== Tyr-Gln ==

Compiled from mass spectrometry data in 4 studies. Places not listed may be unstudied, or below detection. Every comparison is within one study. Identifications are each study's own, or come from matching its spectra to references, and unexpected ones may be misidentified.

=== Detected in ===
- liver (Homo sapiens); 1 study
- jejunum lumen (Homo sapiens); 1 study
- A549 cells (Homo sapiens); 1 study
- A549 cells (Homo sapiens with Rickettsia parkeri); 1 study
- small intestine lumen (microbial community with Homo sapiens); 1 study
- stool (microbial community with Homo sapiens); 1 study